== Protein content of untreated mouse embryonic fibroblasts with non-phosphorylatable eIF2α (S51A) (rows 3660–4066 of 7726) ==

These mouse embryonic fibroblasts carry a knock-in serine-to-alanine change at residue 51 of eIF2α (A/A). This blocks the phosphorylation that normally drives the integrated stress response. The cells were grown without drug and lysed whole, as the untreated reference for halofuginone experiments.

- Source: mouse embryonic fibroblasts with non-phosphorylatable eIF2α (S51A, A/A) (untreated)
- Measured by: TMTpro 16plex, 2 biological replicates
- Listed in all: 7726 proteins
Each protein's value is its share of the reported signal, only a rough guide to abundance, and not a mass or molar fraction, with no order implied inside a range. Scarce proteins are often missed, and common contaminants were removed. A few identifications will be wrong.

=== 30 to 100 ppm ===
- Aars2, Alanine--tRNA ligase, mitochondrial
- Acbd6, Acyl-CoA-binding domain-containing protein 6
- Acot13, Acyl-coenzyme A thioesterase 13
- Adgrl2, Adhesion G protein-coupled receptor L2
- Agfg1, Arf-GAP domain and FG repeat-containing protein 1
- Agpat4, 1-acyl-sn-glycerol-3-phosphate acyltransferase delta
- Aida, Axin interactor, dorsalization-associated protein
- Aif1l, Allograft inflammatory factor 1-like
- Ak4, Adenylate kinase 4, mitochondrial
- Alg5, Dolichyl-phosphate beta-glucosyltransferase
- Amotl2, Angiomotin-like protein 2
- Ank3, Ankyrin-3
- Ap3m1, AP-3 complex subunit mu-1
- Ap3s2, AP-3 complex subunit sigma-2
- Apc, Adenomatous polyposis coli protein
- Apobec3, DNA dC->dU-editing enzyme APOBEC-3
- Arap1, Arf-GAP with Rho-GAP domain, ANK repeat and PH domain-containing protein 1
- Arfrp1, ADP-ribosylation factor-related protein 1
- Arhgap18, Rho GTPase-activating protein 18
- Arhgap31, Rho GTPase-activating protein 31
- Arl2, ADP-ribosylation factor-like protein 2
- Arl6ip1, ADP-ribosylation factor-like protein 6-interacting protein 1
- Arnt, Aryl hydrocarbon receptor nuclear translocator
- Arpc5l, Actin-related protein 2/3 complex subunit 5-like protein
- Asb6, Ankyrin repeat and SOCS box protein 6
- Atf7, Cyclic AMP-dependent transcription factor ATF-7
- Atf7ip, Activating transcription factor 7-interacting protein 1
- Atg4b, Cysteine protease ATG4B
- Atg5, Autophagy protein 5
- Atp11a, Phospholipid-transporting ATPase IH
- Atp13a3, Polyamine-transporting ATPase 13A3
- Atp5mk, ATP synthase F(0) complex subunit k, mitochondrial
- Atp6v1d, V-type proton ATPase subunit D
- Atxn7l3b, Ataxin-7-like protein 3B
- Babam2, BRISC and BRCA1-A complex member 2
- Bbx, HMG box transcription factor BBX
- Bckdk, Branched-chain alpha-ketoacid dehydrogenase kinase
- Birc5, Baculoviral IAP repeat-containing protein 5
- Bles03, UPF0696 protein C11orf68 homolog
- Bltp3a, Bridge-like lipid transfer protein family member 3A
- Blvrb, Flavin reductase (NADPH)
- Bphl, Serine hydrolase BPHL
- Brat1, Integrator complex assembly factor BRAT1
- Cant1, Soluble calcium-activated nucleotidase 1
- Cap2, Adenylyl cyclase-associated protein 2
- Caskin2, Caskin-2
- Ccdc43, Coiled-coil domain-containing protein 43
- Ccdc9, Coiled-coil domain-containing protein 9
- Ccdc90b, Coiled-coil domain-containing protein 90B, mitochondrial
- Ccdc91, Coiled-coil domain-containing protein 91
- Ccna2, Cyclin-A2
- Ccnk, Cyclin-K
- Ccnl1, Cyclin-L1
- Cd47, CD47 antigen (Rh-related antigen, integrin-associated signal transducer)
- Cd81, CD81 antigen
- Cdan1, Codanin-1
- Cdc34, Ubiquitin-conjugating enzyme E2 R1
- Cdk12, Cyclin-dependent kinase 12
- Cdk17, Cyclin-dependent kinase 17
- Cdyl, Chromodomain Y-like protein
- Cep290, Centrosomal protein of 290 kDa
- Cep85, Centrosomal protein of 85 kDa
- Cfap20, Cilia- and flagella-associated protein 20
- Cgas, Cyclic GMP-AMP synthase
- Chchd6, MICOS complex subunit Mic25
- Chd1l, Chromodomain-helicase-DNA-binding protein 1-like
- Chlsn, Cholesin
- Chm, Rab proteins geranylgeranyltransferase component A 1
- Chst14, Carbohydrate sulfotransferase 14
- Chtop, Chromatin target of PRMT1 protein
- Chuk, Inhibitor of nuclear factor kappa-B kinase subunit alpha
- Ciao3, Cytosolic iron-sulfur assembly component 3
- Ckb, Creatine kinase B-type
- Cnnm4, Metal transporter CNNM4
- Cnot11, CCR4-NOT transcription complex subunit 11
- Cnp, 2',3'-cyclic-nucleotide 3'-phosphodiesterase
- Cntrl, Centriolin
- Coa3, Cytochrome c oxidase assembly factor 3 homolog, mitochondrial
- Col7a1, Collagen alpha-1(VII) chain
- Commd6, COMM domain-containing protein 6
- Coro7, Coronin-7
- Cpeb4, Cytoplasmic polyadenylation element-binding protein 4
- Cript, Cysteine-rich PDZ-binding protein
- Ctdspl2, CTD small phosphatase-like protein 2
- Ctnnal1, Alpha-catulin
- Ctu2, Cytoplasmic tRNA 2-thiolation protein 2
- Cxxc1, CXXC-type zinc finger protein 1
- Cyb5b, Cytochrome b5 type B
- Dapk3, Death-associated protein kinase 3
- Dars2, Aspartate--tRNA ligase, mitochondrial
- Dctn5, Dynactin subunit 5
- Dda1, DET1- and DDB1-associated protein 1
- Ddx3y, ATP-dependent RNA helicase DDX3Y
- Degs1, Sphingolipid delta(4)-desaturase DES1
- Dera, Deoxyribose-phosphate aldolase
- Dhrs13, Dehydrogenase/reductase SDR family member 13
- Dhrs4, Dehydrogenase/reductase SDR family member 4
- Dhx57, Putative ATP-dependent RNA helicase DHX57
- Dlgap4, Disks large-associated protein 4
- Dnajc1, DnaJ homolog subfamily C member 1
- Dnajc19, Mitochondrial import inner membrane translocase subunit TIM14
- Dtl, Denticleless protein homolog
- Echdc2, Enoyl-CoA hydratase domain-containing protein 2, mitochondrial
- Edem3, ER degradation-enhancing alpha-mannosidase-like protein 3
- Eif1ad, Probable RNA-binding protein EIF1AD
- Eif4enif1, Eukaryotic translation initiation factor 4E transporter
- Eipr1, EARP and GARP complex-interacting protein 1
- Emc10, ER membrane protein complex subunit 10
- Eml3, Echinoderm microtubule-associated protein-like 3
- Epdr1, Mammalian ependymin-related protein 1
- Ephb4, Ephrin type-B receptor 4
- Epn2, Epsin-2
- Eps8, Epidermal growth factor receptor kinase substrate 8
- Ergic1, Endoplasmic reticulum-Golgi intermediate compartment protein 1
- Eri1, 3'-5' exoribonuclease 1
- Ess2, Splicing factor ESS-2 homolog
- Exoc4, Exocyst complex component 4
- Exosc1, Exosome complex component CSL4
- Exosc5, Exosome complex component RRP46
- Fanci, Fanconi anemia group I protein homolog
- Farp2, FERM, ARHGEF and pleckstrin domain-containing protein 2
- Fbn1, Fibrillin-1
- Fem1b, Protein fem-1 homolog B
- Galk2, N-acetylgalactosamine kinase
- Galnt1, Polypeptide N-acetylgalactosaminyltransferase 1
- Gcsh, Glycine cleavage system H protein, mitochondrial
- Ggcx, Vitamin K-dependent gamma-carboxylase
- Ggps1, Geranylgeranyl pyrophosphate synthase
- Gins2, DNA replication complex GINS protein PSF2
- Glb1, Beta-galactosidase
- Glce, D-glucuronyl C5-epimerase
- Glrx5, Glutaredoxin-related protein 5, mitochondrial
- Glt8d1, Glycosyltransferase 8 domain-containing protein 1
- Gmeb2, Glucocorticoid modulatory element-binding protein 2
- Gmpr, GMP reductase 1
- Gmpr2, GMP reductase 2
- Gnaq, Guanine nucleotide-binding protein G(q) subunit alpha
- Gnpda1, Glucosamine-6-phosphate deaminase 1
- Golm2, Protein GOLM2
- Golph3l, Golgi phosphoprotein 3-like
- Gphn, Gephyrin
- Gpn3, GPN-loop GTPase 3
- Gtf2h1, General transcription factor IIH subunit 1
- Gtf2h2, General transcription factor IIH subunit 2
- Hagh, Hydroxyacylglutathione hydrolase, mitochondrial
- Haus1, HAUS augmin-like complex subunit 1
- Hcfc2, Host cell factor 2
- Hdac2, Histone deacetylase 2
- Hectd3, E3 ubiquitin-protein ligase HECTD3
- Helz, Probable helicase with zinc finger domain
- Hexa, Beta-hexosaminidase subunit alpha
- Hirip3, HIRA-interacting protein 3
- Hmgn2, Non-histone chromosomal protein HMG-17
- Ifi30, Gamma-interferon-inducible lysosomal thiol reductase
- Ifi35, Interferon-induced 35 kDa protein homolog
- Ifitm3, Interferon-induced transmembrane protein 3
- Igfbp7, Insulin-like growth factor-binding protein 7
- Ikbkg, NF-kappa-B essential modulator
- Il1rl1, Interleukin-1 receptor-like 1
- Impact, Protein IMPACT
- Inpp5b, Type II inositol 1,4,5-trisphosphate 5-phosphatase
- Inpp5f, Phosphatidylinositide phosphatase SAC2
- Ints8, Integrator complex subunit 8
- Irf3, Interferon regulatory factor 3
- Isg20l2, Interferon-stimulated 20 kDa exonuclease-like 2
- Itga6, Integrin alpha-6
- Itm2b, Integral membrane protein 2B
- Jagn1, Protein jagunal homolog 1
- Kct2, Keratinocyte-associated transmembrane protein 2
- Kdm3a, Lysine-specific demethylase 3A
- Kdm4a, Lysine-specific demethylase 4A
- Kdm6a, Lysine-specific demethylase 6A
- Kgd4, Alpha-ketoglutarate dehydrogenase component 4
- Kidins220, Kinase D-interacting substrate of 220 kDa
- Kif1c, Kinesin-like protein KIF1C
- Klhl9, Kelch-like protein 9
- Kmt2d, Histone-lysine N-methyltransferase 2D
- Kras, GTPase KRas
- L2hgdh, L-2-hydroxyglutarate dehydrogenase, mitochondrial
- Lamtor3, Ragulator complex protein LAMTOR3
- Ldah, Lipid droplet-associated hydrolase
- Lpcat1, Lysophosphatidylcholine acyltransferase 1
- Lpcat4, Lysophospholipid acyltransferase LPCAT4
- Lrch2, Leucine-rich repeat and calponin homology domain-containing protein 2
- Lrrc8e, Volume-regulated anion channel subunit LRRC8E
- Lsm3, U6 snRNA-associated Sm-like protein LSm3
- Lsm8, U6 snRNA-associated Sm-like protein LSm8
- Lxn, Latexin
- Lyrm4, LYR motif-containing protein 4
- Maged2, Melanoma-associated antigen D1
- Maip1, m-AAA protease-interacting protein 1, mitochondrial
- Map1lc3b, Microtubule-associated protein 1 light chain 3 beta
- Map2, Microtubule-associated protein 2
- Mapk9, Mitogen-activated protein kinase
- Mapre2, Microtubule-associated protein RP/EB family member 2
- Mapre3, Microtubule-associated protein RP/EB family member 3
- Marchf5, E3 ubiquitin-protein ligase MARCHF5
- Mat2b, Methionine adenosyltransferase 2 subunit beta
- Mcub, Calcium uniporter regulatory subunit MCUb, mitochondrial
- Mdp1, Magnesium-dependent phosphatase 1
- Med25, Mediator of RNA polymerase II transcription subunit 25
- Men1, Menin
- Mettl1, tRNA (guanine-N(7)-)-methyltransferase
- Mettl2, tRNA N(3)-cytidine methyltransferase METTL2
- Mios, GATOR2 complex protein MIOS
- Mrpl17, Large ribosomal subunit protein bL17m
- Mrpl21, Large ribosomal subunit protein bL21m
- Mrpl23, Large ribosomal subunit protein uL23m
- Mrpl24, Large ribosomal subunit protein uL24m
- Mrpl49, Large ribosomal subunit protein mL49
- Mrpl50, Large ribosomal subunit protein mL50
- Msh3, DNA mismatch repair protein Msh3
- Mta3, Metastasis-associated protein MTA3
- Mtmr3, Phosphatidylinositol-3,5-bisphosphate 3-phosphatase MTMR3
- Mvk, Mevalonate kinase
- Mxra8, Matrix remodeling-associated protein 8
- Myo10, Unconventional myosin-X
- Myo19, Unconventional myosin-XIX
- Naa40, N-alpha-acetyltransferase 40
- Nacc1, Nucleus accumbens-associated protein 1
- Ncbp2, Nuclear cap-binding protein subunit 2
- Ncbp3, Nuclear cap-binding protein subunit 3
- Ndrg3, Protein NDRG3
- Ndufa3, NADH dehydrogenase [ubiquinone] 1 alpha subcomplex subunit 3
- Ndufaf4, NADH dehydrogenase [ubiquinone] 1 alpha subcomplex assembly factor 4
- Ndufaf7, Protein arginine methyltransferase NDUFAF7, mitochondrial
- Ndufb1, NADH dehydrogenase [ubiquinone] 1 beta subcomplex subunit 1
- Ndufc2, NADH dehydrogenase [ubiquinone] 1 subunit C2
- Ndufs8, NADH dehydrogenase [ubiquinone] iron-sulfur protein 8, mitochondrial
- Nfib, Nuclear factor 1 B-type
- Nfs1, Cysteine desulfurase
- Noct, Nocturnin
- Nom1, Nucleolar MIF4G domain-containing protein 1
- Nop10, H/ACA ribonucleoprotein complex subunit 3
- Nradd, Death domain-containing membrane protein NRADD
- Nsun5, 28S rRNA (cytosine-C(5))-methyltransferase
- Numb, Protein numb homolog
- Oasl2, 2'-5'-oligoadenylate synthase-like protein 2
- Orc5, Origin recognition complex subunit 5
- Orc6, Origin recognition complex subunit 6
- Osbpl1a, Oxysterol-binding protein-related protein 1
- P3h2, Prolyl 3-hydroxylase 2
- Pacsin3, Protein kinase C and casein kinase II substrate protein 3
- Paip1, Polyadenylate-binding protein-interacting protein 1
- Pard6b, Partitioning defective 6 homolog beta
- Parp4, Protein mono-ADP-ribosyltransferase PARP4
- Pcgf2, Polycomb group RING finger protein 2
- Pclaf, PCNA-associated factor
- Pdcl, Phosducin-like protein
- Pdlim4, PDZ and LIM domain protein 4
- Pdzd8, PDZ domain-containing protein 8
- Pecr, Peroxisomal trans-2-enoyl-CoA reductase
- Phf14, PHD finger protein 14
- Pigk, GPI-anchor transamidase
- Pkp4, Plakophilin-4
- Plcd3, 1-phosphatidylinositol 4,5-bisphosphate phosphodiesterase delta-3
- Plcg2, 1-phosphatidylinositol 4,5-bisphosphate phosphodiesterase gamma-2
- Plekha2, Pleckstrin homology domain-containing family A member 2
- Plekhf1, Pleckstrin homology domain-containing family F member 1
- Plekhg3, Pleckstrin homology domain-containing family G member 3
- Plekhg5, Pleckstrin homology domain-containing family G member 5
- Plscr1, Phospholipid scramblase 1
- Pnpla6, Patatin-like phospholipase domain-containing protein 6
- Pofut1, GDP-fucose protein O-fucosyltransferase 1
- Polr2d, DNA-directed RNA polymerase II subunit RPB4
- Polr3b, DNA-directed RNA polymerase III subunit RPC2
- Pon2, Serum paraoxonase/arylesterase 2
- Ppp1r2, Protein phosphatase inhibitor 2
- Prcc, Papillary Renal Cell carcinoma (Translocation-associated)
- Prepl, Prolyl endopeptidase-like
- Prkdc, DNA-dependent protein kinase catalytic subunit
- Prmt7, Protein arginine N-methyltransferase 7
- Prpf18, Pre-mRNA-splicing factor 18
- Psmg3, Proteasome assembly chaperone 3
- Ptcd1, Pentatricopeptide repeat-containing protein 1, mitochondrial
- Ptpn14, Tyrosine-protein phosphatase non-receptor type 14
- Ptpn21, Tyrosine-protein phosphatase non-receptor type 21
- Pttg1ip, Pituitary tumor-transforming gene 1 protein-interacting protein
- Pym1, Partner of Y14 and mago
- Pyst3, Dual specificity protein phosphatase
- Q91V76, Ester hydrolase C11orf54 homolog
- Rab11fip1, Rab11 family-interacting protein 1
- Rab43, Ras-related protein Rab-43
- Rabepk, Rab9 effector protein with kelch motifs
- Rai1, Retinoic acid-induced protein 1
- Rapgef6, Rap guanine nucleotide exchange factor (GEF) 6
- Rbfox2, RNA binding protein fox-1 homolog 2
- Rbl1, Retinoblastoma-like protein 1
- Rdh13, Retinol dehydrogenase 13
- Rfk, Riboflavin kinase
- Rimoc1, RAB7A-interacting MON1-CCZ1 complex subunit 1
- Ripk2, Receptor-interacting serine/threonine-protein kinase 2
- Rlf, Rearranged L-myc fusion sequence
- Rnaseh2c, Ribonuclease H2 subunit C
- Rnf31, E3 ubiquitin-protein ligase RNF31
- Rp2, Protein XRP2
- Rpap1, RNA polymerase II-associated protein 1
- Rpl22l1, Ribosomal protein eL22-like 1
- Rpp30, Ribonuclease P protein subunit p30
- Rps20, Small ribosomal subunit protein uS10
- Rps6kb1, Ribosomal protein S6 kinase beta-1
- Rras, Ras-related protein R-Ras
- Rrn3, RNA polymerase I-specific transcription initiation factor RRN3
- Rrp15, RRP15-like protein
- Runx1, Runt-related transcription factor 1
- Sap30bp, SAP30-binding protein
- Sardh, Sarcosine dehydrogenase, mitochondrial
- Scaf1, Splicing factor, arginine/serine-rich 19
- Scarb2, Lysosome membrane protein 2
- Sec11a, Signal peptidase complex catalytic subunit SEC11A
- Septin8, Septin-8
- Sestd1, SEC14 domain and spectrin repeat-containing protein 1
- Setd7, Histone-lysine N-methyltransferase SETD7
- Shoc2, Leucine-rich repeat protein SHOC-2
- Sipa1l3, Signal-induced proliferation-associated 1-like protein 3
- Sirt2, NAD-dependent protein deacetylase sirtuin-2
- Slc16a1, Monocarboxylate transporter 1
- Slc25a22, Mitochondrial glutamate carrier 1
- Slc38a2, Sodium-coupled neutral amino acid symporter 2
- Slc39a6, Zinc transporter ZIP6
- Slc7a1, High affinity cationic amino acid transporter 1
- Slc7a5, Large neutral amino acids transporter small subunit 1
- Smad1, Mothers against decapentaplegic homolog 1
- Smad4, Mothers against decapentaplegic homolog 4
- Snx16, Sorting nexin-16
- Sorbs1, Sorbin and SH3 domain containing 1
- Spc24, Kinetochore protein Spc24
- Spc25, Kinetochore protein Spc25
- Spg7, Mitochondrial inner membrane m-AAA protease component paraplegin
- Spryd4, SPRY domain-containing protein 4
- Sptlc1, Serine palmitoyltransferase 1
- Sra1, Steroid receptor RNA activator 1
- Srebf2, Sterol regulatory element-binding protein 2
- Srp14, Signal recognition particle 14 kDa protein
- Srpk2, SRSF protein kinase 2
- Steep1, STING ER exit protein
- Stim1, Stromal interaction molecule 1
- Stn1, CST complex subunit STN1
- Stom, Stomatin
- Stt3b, Dolichyl-diphosphooligosaccharide--protein glycosyltransferase subunit STT3B
- Stx7, Syntaxin-7
- Supt4h1b/Supt4h1a, Transcription elongation factor SPT4-B
- Suv39h1, Histone-lysine N-methyltransferase SUV39H1
- Syk, Tyrosine-protein kinase SYK
- Taf15, TATA-binding protein-associated factor 2N
- Tank, TRAF family member-associated NF-kappa-B activator
- Tapt1, Transmembrane anterior posterior transformation protein 1
- Tbc1d23, TBC1 domain family member 23
- Tbc1d5, TBC1 domain family member 5
- Tbc1d9b, TBC1 domain family member 9B
- Tbcel, Tubulin-specific chaperone cofactor E-like protein
- Tbl1xr1, F-box-like/WD repeat-containing protein TBL1XR1
- Terf2ip, Telomeric repeat-binding factor 2-interacting protein 1
- Tfdp1, Transcription factor Dp-1
- Tgs1, Trimethylguanosine synthase
- Thumpd3, tRNA (guanine(6)-N(2))-methyltransferase THUMP3
- Tigar, Fructose-2,6-bisphosphatase TIGAR
- Timm10, Mitochondrial import inner membrane translocase subunit Tim10
- Timm23, Mitochondrial import inner membrane translocase subunit Tim23
- Timm8b, Mitochondrial import inner membrane translocase subunit Tim8 B
- Tkfc, Triokinase/FMN cyclase
- Tle3, Transducin-like enhancer protein 3
- Tmed1, Transmembrane emp24 domain-containing protein 1
- Tmem176b, Transmembrane protein 176B
- Tmx4, Thioredoxin-related transmembrane protein 4
- Tnfaip3, Tumor necrosis factor alpha-induced protein 3
- Tom1l2, TOM1-like protein 2
- Tomm20, Mitochondrial import receptor subunit TOM20 homolog
- Trappc4, Trafficking protein particle complex subunit 4
- Trim3, Tripartite motif-containing protein 3
- Trmt112, Multifunctional methyltransferase subunit TRM112-like protein
- Tsc22d1, TSC22 domain family protein 1
- Tsc22d4, TSC22 domain family protein 4
- Tstd2, Thiosulfate sulfurtransferase/rhodanese-like domain-containing protein 2
- Ttc13, Tetratricopeptide repeat domain 13
- Ttc33, Tetratricopeptide repeat protein 33
- Ttf1, Transcription termination factor 1
- Tuba4a, Tubulin alpha-4A chain
- Tubgcp4, Gamma-tubulin complex component 4
- Tulp3, Tubby-related protein 3
- Tusc3, Dolichyl-diphosphooligosaccharide--protein glycosyltransferase subunit TUSC3
- Txn2, Thioredoxin, mitochondrial
- Ubr3, E3 ubiquitin-protein ligase UBR3
- Ubxn4, UBX domain-containing protein 4
- Uck1, Uridine-cytidine kinase
- Upf3b, UPF3 regulator of nonsense transcripts homolog B (yeast)
- Uqcrh, Cytochrome b-c1 complex subunit 6, mitochondrial
- Usp3, Ubiquitin carboxyl-terminal hydrolase 3
- Vps39, Vam6/Vps39-like protein
- Vps51, Vacuolar protein sorting-associated protein 51 homolog
- Wac, WW domain-containing adapter protein with coiled-coil
- Wasf2, Actin-binding protein WASF2
- Wdr55, WD repeat-containing protein 55
- Xpnpep3, Xaa-Pro aminopeptidase 3
- Xpo6, Exportin-6
- Zdhhc17, Palmitoyltransferase ZDHHC17
- Zdhhc20, Palmitoyltransferase ZDHHC20
- Zdhhc5, Palmitoyltransferase ZDHHC5
- Zdhhc6, Palmitoyltransferase ZDHHC6
- Zeb1, Zinc finger E-box-binding homeobox 1
- Zfhx3, Zinc finger homeobox protein 3
- Zfp292, Zinc finger protein 292
- Zmiz1, Zinc finger MIZ domain-containing protein 1
- Znf143, Zinc finger protein 143
- Znf148, Zinc finger protein 148
- Znf280c, Zinc finger protein 280C
- Znf385a, Zinc finger protein 385A